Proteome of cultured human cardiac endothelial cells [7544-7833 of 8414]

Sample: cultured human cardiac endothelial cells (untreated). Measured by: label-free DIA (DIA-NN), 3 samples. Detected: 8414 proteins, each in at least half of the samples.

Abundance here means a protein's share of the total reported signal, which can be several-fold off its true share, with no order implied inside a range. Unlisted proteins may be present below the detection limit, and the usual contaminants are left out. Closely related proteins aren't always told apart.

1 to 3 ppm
{"symbol": "ABAT", "protein name": "4-aminobutyrate aminotransferase, mitochondrial"}
{"symbol": "ABCG1", "protein name": "ATP-binding cassette sub-family G member 1"}
{"symbol": "ABHD13", "protein name": "Protein ABHD13"}
{"symbol": "ABITRAM", "protein name": "Protein Abitram"}
{"symbol": "ABRAXAS1", "protein name": "BRCA1-A complex subunit Abraxas 1"}
{"symbol": "ACAD10", "protein name": "Acyl-CoA dehydrogenase family member 10"}
{"symbol": "ACTR3B", "protein name": "Actin-related protein 3B"}
{"symbol": "ADAM23", "protein name": "Disintegrin and metalloproteinase domain-containing protein 23"}
{"symbol": "ADAMTSL4", "protein name": "ADAMTS-like protein 4"}
{"symbol": "ADSS1", "protein name": "Adenylosuccinate synthetase isozyme 1"}
{"symbol": "AFMID", "protein name": "Kynurenine formamidase"}
{"symbol": "ALDH5A1", "protein name": "Succinate-semialdehyde dehydrogenase, mitochondrial"}
{"symbol": "ALKBH7", "protein name": "Alpha-ketoglutarate-dependent dioxygenase alkB homolog 7, mitochondrial"}
{"symbol": "AMACR", "protein name": "Alpha-methylacyl-CoA racemase"}
{"symbol": "AMPD3", "protein name": "AMP deaminase 3"}
{"symbol": "ANGEL2", "protein name": "Protein angel homolog 2"}
{"symbol": "ANKIB1", "protein name": "Ankyrin repeat and IBR domain-containing protein 1"}
{"symbol": "ANKRD44", "protein name": "Serine/threonine-protein phosphatase 6 regulatory ankyrin repeat subunit B"}
{"symbol": "ANKRD46", "protein name": "Ankyrin repeat domain-containing protein 46"}
{"symbol": "ANKRD49", "protein name": "Ankyrin repeat domain-containing protein 49"}
{"symbol": "APPBP2", "protein name": "Amyloid protein-binding protein 2"}
{"symbol": "ARID3A", "protein name": "AT-rich interactive domain-containing protein 3A"}
{"symbol": "ATXN7L3", "protein name": "Ataxin-7-like protein 3"}
{"symbol": "AURKB", "protein name": "Aurora kinase B"}
{"symbol": "BAZ2B", "protein name": "Bromodomain adjacent to zinc finger domain protein 2B"}
{"symbol": "BBS7", "protein name": "BBSome complex member BBS7"}
{"symbol": "BLTP3A", "protein name": "Bridge-like lipid transfer protein family member 3A"}
{"symbol": "BMI1", "protein name": "Polycomb complex protein BMI-1"}
{"symbol": "BMP4", "protein name": "Bone morphogenetic protein 4"}
{"symbol": "BRF1", "protein name": "Transcription factor IIIB 90 kDa subunit"}
{"symbol": "BRPF3", "protein name": "Bromodomain and PHD finger-containing protein 3"}
{"symbol": "BTBD1", "protein name": "BTB/POZ domain-containing protein 1"}
{"symbol": "BTBD19", "protein name": "BTB/POZ domain-containing protein 19"}
{"symbol": "BUB1B", "protein name": "Mitotic checkpoint serine/threonine-protein kinase BUB1 beta"}
{"symbol": "C1orf216", "protein name": "UPF0500 protein C1orf216"}
{"symbol": "C1orf43", "protein name": "Protein C1orf43"}
{"symbol": "C1QTNF6", "protein name": "Complement C1q tumor necrosis factor-related protein 6"}
{"symbol": "C1RL", "protein name": "Complement C1r subcomponent-like protein"}
{"symbol": "C2CD3", "protein name": "C2 domain-containing protein 3"}
{"symbol": "CALHM2", "protein name": "Calcium homeostasis modulator protein 2"}
{"symbol": "CAMKK1", "protein name": "Calcium/calmodulin-dependent protein kinase kinase 1"}
{"symbol": "CAMKMT", "protein name": "Calmodulin-lysine N-methyltransferase"}
{"symbol": "CBX8", "protein name": "Chromobox protein homolog 8"}
{"symbol": "CCSER2", "protein name": "Serine-rich coiled-coil domain-containing protein 2"}
{"symbol": "CDC45", "protein name": "Cell division control protein 45 homolog"}
{"symbol": "CDK10", "protein name": "Cyclin-dependent kinase 10"}
{"symbol": "CEP290", "protein name": "Centrosomal protein of 290 kDa"}
{"symbol": "CHAF1B", "protein name": "Chromatin assembly factor 1 subunit B"}
{"symbol": "CHD6", "protein name": "Chromodomain-helicase-DNA-binding protein 6"}
{"symbol": "CHML", "protein name": "Rab proteins geranylgeranyltransferase component A 2"}
{"symbol": "CHN2", "protein name": "Beta-chimaerin"}
{"symbol": "CISD3", "protein name": "CDGSH iron-sulfur domain-containing protein 3, mitochondrial"}
{"symbol": "CIT", "protein name": "Citron Rho-interacting kinase"}
{"symbol": "CKLF", "protein name": "Chemokine-like factor"}
{"symbol": "CLCN5", "protein name": "H(+)/Cl(-) exchange transporter 5"}
{"symbol": "CLCN6", "protein name": "H(+)/Cl(-) exchange transporter 6"}
{"symbol": "CLIC3", "protein name": "Chloride intracellular channel protein 3"}
{"symbol": "CLK2", "protein name": "Dual specificity protein kinase CLK2"}
{"symbol": "CLN8", "protein name": "Protein CLN8"}
{"symbol": "COQ10B", "protein name": "Coenzyme Q-binding protein COQ10 homolog B, mitochondrial"}
{"symbol": "COQ3", "protein name": "Ubiquinone biosynthesis O-methyltransferase, mitochondrial"}
{"symbol": "COQ7", "protein name": "NADPH-dependent 3-demethoxyubiquinone 3-hydroxylase, mitochondrial"}
{"symbol": "CWF19L2", "protein name": "CWF19-like protein 2"}
{"symbol": "CYTL1", "protein name": "Cytokine-like protein 1"}
{"symbol": "DACH1", "protein name": "Dachshund homolog 1"}
{"symbol": "DCAF10", "protein name": "DDB1- and CUL4-associated factor 10"}
{"symbol": "DCP2", "protein name": "m7GpppN-mRNA hydrolase"}
{"symbol": "DENND1A", "protein name": "DENN domain-containing protein 1A"}
{"symbol": "DGCR2", "protein name": "Integral membrane protein DGCR2/IDD"}
{"symbol": "DNAH8", "protein name": "Dynein axonemal heavy chain 8"}
{"symbol": "DSN1", "protein name": "Kinetochore-associated protein DSN1 homolog"}
{"symbol": "DSTYK", "protein name": "Dual serine/threonine and tyrosine protein kinase"}
{"symbol": "EAPP", "protein name": "E2F-associated phosphoprotein"}
{"symbol": "EDRF1", "protein name": "Erythroid differentiation-related factor 1"}
{"symbol": "EEF1AKMT2", "protein name": "EEF1A lysine methyltransferase 2"}
{"symbol": "ENTPD6", "protein name": "Ectonucleoside triphosphate diphosphohydrolase 6"}
{"symbol": "ETV3", "protein name": "ETS translocation variant 3"}
{"symbol": "EZH1", "protein name": "Histone-lysine N-methyltransferase EZH1"}
{"symbol": "FAP", "protein name": "Prolyl endopeptidase FAP"}
{"symbol": "FAT1", "protein name": "Protocadherin Fat 1"}
{"symbol": "FBRS", "protein name": "Probable fibrosin-1"}
{"symbol": "FBRSL1", "protein name": "Fibrosin-1-like protein"}
{"symbol": "FBXO2", "protein name": "F-box only protein 2"}
{"symbol": "FEM1B", "protein name": "Protein fem-1 homolog B"}
{"symbol": "FEZ1", "protein name": "Fasciculation and elongation protein zeta-1"}
{"symbol": "FNIP1", "protein name": "Folliculin-interacting protein 1"}
{"symbol": "FOXC1", "protein name": "Forkhead box protein C1"}
{"symbol": "FOXJ2", "protein name": "Forkhead box protein J2"}
{"symbol": "FUNDC1", "protein name": "FUN14 domain-containing protein 1"}
{"symbol": "FZR1", "protein name": "Fizzy-related protein homolog"}
{"symbol": "GANC", "protein name": "Neutral alpha-glucosidase C"}
{"symbol": "GATA4", "protein name": "Transcription factor GATA-4"}
{"symbol": "GINS2", "protein name": "DNA replication complex GINS protein PSF2"}
{"symbol": "GINS3", "protein name": "DNA replication complex GINS protein PSF3"}
{"symbol": "GINS4", "protein name": "DNA replication complex GINS protein SLD5"}
{"symbol": "GORAB", "protein name": "RAB6-interacting golgin"}
{"symbol": "GPAM", "protein name": "Glycerol-3-phosphate acyltransferase 1, mitochondrial"}
{"symbol": "GPATCH1", "protein name": "G patch domain-containing protein 1"}
{"symbol": "GPBP1", "protein name": "Vasculin"}
{"symbol": "GPS2", "protein name": "G protein pathway suppressor 2"}
{"symbol": "GSTCD", "protein name": "Glutathione S-transferase C-terminal domain-containing protein"}
{"symbol": "GULP1", "protein name": "PTB domain-containing engulfment adapter protein 1"}
{"symbol": "HAL", "protein name": "Histidine ammonia-lyase"}
{"symbol": "HBP1", "protein name": "HMG box-containing protein 1"}
{"symbol": "HECA", "protein name": "Headcase protein homolog"}
{"symbol": "HMGXB4", "protein name": "HMG domain-containing protein 4"}
{"symbol": "ICE2", "protein name": "Little elongation complex subunit 2"}
{"symbol": "IDNK", "protein name": "Probable gluconokinase"}
{"symbol": "IFIT2", "protein name": "Interferon-induced protein with tetratricopeptide repeats 2"}
{"symbol": "IFNAR2", "protein name": "Interferon alpha/beta receptor 2"}
{"symbol": "IFT43", "protein name": "Intraflagellar transport protein 43 homolog"}
{"symbol": "IFT88", "protein name": "Intraflagellar transport protein 88 homolog"}
{"symbol": "IGF1", "protein name": "Insulin-like growth factor 1"}
{"symbol": "INAFM2", "protein name": "Putative transmembrane protein INAFM2"}
{"symbol": "INPP4B", "protein name": "Inositol polyphosphate 4-phosphatase type II"}
{"symbol": "IRF2", "protein name": "Interferon regulatory factor 2"}
{"symbol": "ITFG2", "protein name": "KICSTOR complex protein ITFG2"}
{"symbol": "JADE2", "protein name": "E3 ubiquitin-protein ligase Jade-2"}
{"symbol": "JAK2", "protein name": "Tyrosine-protein kinase JAK2"}
{"symbol": "KALRN", "protein name": "Kalirin"}
{"symbol": "KIAA0513", "protein name": "Uncharacterized protein KIAA0513"}
{"symbol": "KIF15", "protein name": "Kinesin-like protein KIF15"}
{"symbol": "KIF2C", "protein name": "Kinesin-like protein KIF2C"}
{"symbol": "KLF16", "protein name": "Krueppel-like factor 16"}
{"symbol": "KLHL3", "protein name": "Kelch-like protein 3"}
{"symbol": "KLHL6", "protein name": "Kelch-like protein 6"}
{"symbol": "LACC1", "protein name": "Purine nucleoside phosphorylase LACC1"}
{"symbol": "LCORL", "protein name": "Ligand-dependent nuclear receptor corepressor-like protein"}
{"symbol": "LDB1", "protein name": "LIM domain-binding protein 1"}
{"symbol": "LRIG3", "protein name": "Leucine-rich repeats and immunoglobulin-like domains protein 3"}
{"symbol": "LRP5", "protein name": "Low-density lipoprotein receptor-related protein 5"}
{"symbol": "LRP8", "protein name": "Low-density lipoprotein receptor-related protein 8"}
{"symbol": "LYPD1", "protein name": "Ly6/PLAUR domain-containing protein 1"}
{"symbol": "LYRM1", "protein name": "LYR motif-containing protein 1"}
{"symbol": "MAGI3", "protein name": "Membrane-associated guanylate kinase, WW and PDZ domain-containing protein 3"}
{"symbol": "MALT1", "protein name": "Mucosa-associated lymphoid tissue lymphoma translocation protein 1"}
{"symbol": "MAML2", "protein name": "Mastermind-like protein 2"}
{"symbol": "MARCHF6", "protein name": "E3 ubiquitin-protein ligase MARCHF6"}
{"symbol": "MARCHF7", "protein name": "E3 ubiquitin-protein ligase MARCHF7"}
{"symbol": "MAST3", "protein name": "Microtubule-associated serine/threonine-protein kinase 3"}
{"symbol": "MBTPS1", "protein name": "Membrane-bound transcription factor site-1 protease"}
{"symbol": "MCRS1", "protein name": "Microspherule protein 1"}
{"symbol": "MCUR1", "protein name": "Mitochondrial calcium uniporter regulator 1"}
{"symbol": "METTL17", "protein name": "Ribosome assembly protein METTL17, mitochondrial"}
{"symbol": "METTL25", "protein name": "Probable methyltransferase-like protein 25"}
{"symbol": "METTL8", "protein name": "tRNA N(3)-cytidine methyltransferase METTL8, mitochondrial"}
{"symbol": "MINDY2", "protein name": "Ubiquitin carboxyl-terminal hydrolase MINDY-2"}
{"symbol": "MKRN1", "protein name": "E3 ubiquitin-protein ligase makorin-1"}
{"symbol": "MLLT6", "protein name": "Protein AF-17"}
{"symbol": "MNT", "protein name": "Max-binding protein MNT"}
{"symbol": "MOCOS", "protein name": "Molybdenum cofactor sulfurase"}
{"symbol": "MPLKIP", "protein name": "M-phase-specific PLK1-interacting protein"}
{"symbol": "MPV17L2", "protein name": "Mpv17-like protein 2"}
{"symbol": "MSL2", "protein name": "E3 ubiquitin-protein ligase MSL2"}
{"symbol": "MTFMT", "protein name": "Methionyl-tRNA formyltransferase, mitochondrial"}
{"symbol": "MTO1", "protein name": "5-taurinomethyluridine-[tRNA] synthase subunit MTO1, mitochondrial"}
{"symbol": "MTURN", "protein name": "Maturin"}
{"symbol": "NCAM2", "protein name": "Neural cell adhesion molecule 2"}
{"symbol": "NCF1B", "protein name": "Putative neutrophil cytosol factor 1B"}
{"symbol": "NCR3LG1", "protein name": "Natural cytotoxicity triggering receptor 3 ligand 1"}
{"symbol": "NECTIN3", "protein name": "Nectin-3"}
{"symbol": "NFATC4", "protein name": "Nuclear factor of activated T-cells, cytoplasmic 4"}
{"symbol": "NFE2L1", "protein name": "Endoplasmic reticulum membrane sensor NFE2L1"}
{"symbol": "NKIRAS1", "protein name": "NF-kappa-B inhibitor-interacting Ras-like protein 1"}
{"symbol": "NOL12", "protein name": "Nucleolar protein 12"}
{"symbol": "NOSTRIN", "protein name": "Nostrin"}
{"symbol": "NR2C1", "protein name": "Nuclear receptor subfamily 2 group C member 1"}
{"symbol": "NRDE2", "protein name": "Nuclear exosome regulator NRDE2"}
{"symbol": "NSD2", "protein name": "Histone-lysine N-methyltransferase NSD2"}
{"symbol": "ODC1", "protein name": "Ornithine decarboxylase"}
{"symbol": "OPHN1", "protein name": "Oligophrenin-1"}
{"symbol": "OTUB2", "protein name": "Ubiquitin thioesterase OTUB2"}
{"symbol": "OXNAD1", "protein name": "Oxidoreductase NAD-binding domain-containing protein 1"}
{"symbol": "PAFAH2", "protein name": "Platelet-activating factor acetylhydrolase 2, cytoplasmic"}
{"symbol": "PAGR1", "protein name": "PAXIP1-associated glutamate-rich protein 1"}
{"symbol": "PCDHB15", "protein name": "Protocadherin beta-15"}
{"symbol": "PCDHGB4/PCDHGB5", "protein name": "Protocadherin gamma-B4"}
{"symbol": "PCMTD2", "protein name": "Protein-L-isoaspartate O-methyltransferase domain-containing protein 2"}
{"symbol": "PDSS1", "protein name": "All trans-polyprenyl-diphosphate synthase PDSS1"}
{"symbol": "PEX26", "protein name": "Peroxisome assembly protein 26"}
{"symbol": "PGF", "protein name": "Placenta growth factor"}
{"symbol": "PHF21A", "protein name": "PHD finger protein 21A"}
{"symbol": "PIBF1", "protein name": "Progesterone-induced-blocking factor 1"}
{"symbol": "PIGQ", "protein name": "Phosphatidylinositol N-acetylglucosaminyltransferase subunit Q"}
{"symbol": "PIK3R2", "protein name": "Phosphatidylinositol 3-kinase regulatory subunit beta"}
{"symbol": "PKIA", "protein name": "cAMP-dependent protein kinase inhibitor alpha"}
{"symbol": "PKNOX1", "protein name": "Homeobox protein PKNOX1"}
{"symbol": "PLCL1", "protein name": "Inactive phospholipase C-like protein 1"}
{"symbol": "PLEKHA2", "protein name": "Pleckstrin homology domain-containing family A member 2"}
{"symbol": "PLEKHA8", "protein name": "Pleckstrin homology domain-containing family A member 8"}
{"symbol": "PLEKHH3", "protein name": "Pleckstrin homology domain-containing family H member 3"}
{"symbol": "PLXNA4", "protein name": "Plexin-A4"}
{"symbol": "PRICKLE1", "protein name": "Prickle-like protein 1"}
{"symbol": "PRKX", "protein name": "cAMP-dependent protein kinase catalytic subunit PRKX"}
{"symbol": "PRMT7", "protein name": "Protein arginine N-methyltransferase 7"}
{"symbol": "PROSER1", "protein name": "Proline and serine-rich protein 1"}
{"symbol": "PWWP2A", "protein name": "PWWP domain-containing protein 2A"}
{"symbol": "PWWP3A", "protein name": "PWWP domain-containing DNA repair factor 3A"}
{"symbol": "PYROXD1", "protein name": "Pyridine nucleotide-disulfide oxidoreductase domain-containing protein 1"}
{"symbol": "R3HCC1L", "protein name": "Coiled-coil domain-containing protein R3HCC1L"}
{"symbol": "RAD54L2", "protein name": "Helicase ARIP4"}
{"symbol": "RALGAPA1", "protein name": "Ral GTPase-activating protein subunit alpha-1"}
{"symbol": "RASSF3", "protein name": "Ras association domain-containing protein 3"}
{"symbol": "RAVER2", "protein name": "Ribonucleoprotein PTB-binding 2"}
{"symbol": "RBM23", "protein name": "Probable RNA-binding protein 23"}
{"symbol": "RCBTB1", "protein name": "RCC1 and BTB domain-containing protein 1"}
{"symbol": "REXO1", "protein name": "RNA exonuclease 1 homolog"}
{"symbol": "RGMB", "protein name": "Repulsive guidance molecule B"}
{"symbol": "RGPD5", "protein name": "RANBP2-like and GRIP domain-containing protein 5/6"}
{"symbol": "RILPL2", "protein name": "RILP-like protein 2"}
{"symbol": "RNASEH1", "protein name": "Ribonuclease H1"}
{"symbol": "RNF10", "protein name": "E3 ubiquitin-protein ligase RNF10"}
{"symbol": "RNF187", "protein name": "E3 ubiquitin-protein ligase RNF187"}
{"symbol": "RUNX1", "protein name": "Runt-related transcription factor 1"}
{"symbol": "SAP30", "protein name": "Histone deacetylase complex subunit SAP30"}
{"symbol": "SAV1", "protein name": "Protein salvador homolog 1"}
{"symbol": "SCARF2", "protein name": "Scavenger receptor class F member 2"}
{"symbol": "SDCCAG8", "protein name": "Serologically defined colon cancer antigen 8"}
{"symbol": "SEMA4D", "protein name": "Semaphorin-4D"}
{"symbol": "SENP8", "protein name": "Sentrin-specific protease 8"}
{"symbol": "SERAC1", "protein name": "Protein SERAC1"}
{"symbol": "SIRT1", "protein name": "NAD-dependent protein deacetylase sirtuin-1"}
{"symbol": "SLC25A35", "protein name": "Solute carrier family 25 member 35"}
{"symbol": "SLC35E2B", "protein name": "Solute carrier family 35 member E2B"}
{"symbol": "SLC39A7", "protein name": "Zinc transporter SLC39A7"}
{"symbol": "SLC5A6", "protein name": "Sodium-dependent multivitamin transporter"}
{"symbol": "SMIM7", "protein name": "Small integral membrane protein 7"}
{"symbol": "SNTB1", "protein name": "Beta-1-syntrophin"}
{"symbol": "SNX16", "protein name": "Sorting nexin-16"}
{"symbol": "SNX25", "protein name": "Sorting nexin-25"}
{"symbol": "SOS2", "protein name": "Son of sevenless homolog 2"}
{"symbol": "SP2", "protein name": "Transcription factor Sp2"}
{"symbol": "SPECC1", "protein name": "Cytospin-B"}
{"symbol": "SPNS2", "protein name": "Sphingosine-1-phosphate transporter SPNS2"}
{"symbol": "SPRY4", "protein name": "Protein sprouty homolog 4"}
{"symbol": "SSBP4", "protein name": "Single-stranded DNA-binding protein 4"}
{"symbol": "STARD3", "protein name": "StAR-related lipid transfer protein 3"}
{"symbol": "SUPT3H", "protein name": "Transcription initiation protein SPT3 homolog"}
{"symbol": "TAB3", "protein name": "TGF-beta-activated kinase 1 and MAP3K7-binding protein 3"}
{"symbol": "TADA3", "protein name": "Transcriptional adapter 3"}
{"symbol": "TAF3", "protein name": "Transcription initiation factor TFIID subunit 3"}
{"symbol": "TASOR2", "protein name": "Protein TASOR 2"}
{"symbol": "TBC1D12", "protein name": "TBC1 domain family member 12"}
{"symbol": "TBKBP1", "protein name": "TANK-binding kinase 1-binding protein 1"}
{"symbol": "TCF7L1", "protein name": "Transcription factor 7-like 1"}
{"symbol": "TCTN1", "protein name": "Tectonic-1"}
{"symbol": "THAP4", "protein name": "Peroxynitrite isomerase THAP4"}
{"symbol": "TLK1", "protein name": "Serine/threonine-protein kinase tousled-like 1"}
{"symbol": "TLR4", "protein name": "Toll-like receptor 4"}
{"symbol": "TMEM115", "protein name": "Transmembrane protein 115"}
{"symbol": "TMEM120B", "protein name": "Transmembrane protein 120B"}
{"symbol": "TMEM248", "protein name": "Transmembrane protein 248"}
{"symbol": "TMEM260", "protein name": "Protein O-mannosyl-transferase TMEM260"}
{"symbol": "TNFAIP8", "protein name": "Tumor necrosis factor alpha-induced protein 8"}
{"symbol": "TONSL", "protein name": "Tonsoku-like protein"}
{"symbol": "TPCN1", "protein name": "Two pore channel protein 1"}
{"symbol": "TPGS1", "protein name": "Tubulin polyglutamylase complex subunit 1"}
{"symbol": "TRAF1", "protein name": "TNF receptor-associated factor 1"}
{"symbol": "TRMT44", "protein name": "Probable tRNA (uracil-O(2)-)-methyltransferase"}
{"symbol": "TRNAU1AP", "protein name": "tRNA selenocysteine 1-associated protein 1"}
{"symbol": "TSEN2", "protein name": "tRNA-splicing endonuclease subunit Sen2"}
{"symbol": "TTC39B", "protein name": "Tetratricopeptide repeat protein 39B"}
{"symbol": "TTF1", "protein name": "Transcription termination factor 1"}
{"symbol": "TXNRD3", "protein name": "Thioredoxin reductase 3"}
{"symbol": "TYMP", "protein name": "Thymidine phosphorylase"}
{"symbol": "UBN2", "protein name": "Ubinuclein-2"}
{"symbol": "UBXN8", "protein name": "UBX domain-containing protein 8"}
{"symbol": "UCK1", "protein name": "Uridine-cytidine kinase 1"}
{"symbol": "UNKL", "protein name": "Putative E3 ubiquitin-protein ligase UNKL"}
{"symbol": "USP18", "protein name": "Ubl carboxyl-terminal hydrolase 18"}
{"symbol": "USP22", "protein name": "Ubiquitin carboxyl-terminal hydrolase 22"}
{"symbol": "VSIG10", "protein name": "V-set and immunoglobulin domain-containing protein 10"}
{"symbol": "WDR24", "protein name": "GATOR2 complex protein WDR24"}
{"symbol": "WDR35", "protein name": "WD repeat-containing protein 35"}
{"symbol": "WRAP73", "protein name": "WD repeat-containing protein WRAP73"}
{"symbol": "YDJC", "protein name": "Carbohydrate deacetylase"}
{"symbol": "YJU2B", "protein name": "Probable splicing factor YJU2B"}
{"symbol": "ZBED6", "protein name": "Zinc finger BED domain-containing protein 6"}
{"symbol": "ZBTB38", "protein name": "Zinc finger and BTB domain-containing protein 38"}
{"symbol": "ZCCHC4", "protein name": "rRNA N(6)-adenosine-methyltransferase ZCCHC4"}
{"symbol": "ZFAND5", "protein name": "AN1-type zinc finger protein 5"}
{"symbol": "ZFP64", "protein name": "Zinc finger protein 64"}
{"symbol": "ZFPM1", "protein name": "Zinc finger protein ZFPM1"}
{"symbol": "ZHX1", "protein name": "Zinc fingers and homeoboxes protein 1"}
{"symbol": "ZHX2", "protein name": "Zinc fingers and homeoboxes protein 2"}
{"symbol": "ZNF444", "protein name": "Zinc finger protein 444"}
{"symbol": "ZNF48", "protein name": "Zinc finger protein 48"}
{"symbol": "ZNF532", "protein name": "Zinc finger protein 532"}
{"symbol": "ZNF768", "protein name": "Zinc finger protein 768"}
{"symbol": "ZNG1A", "protein name": "Zinc-regulated GTPase metalloprotein activator 1A"}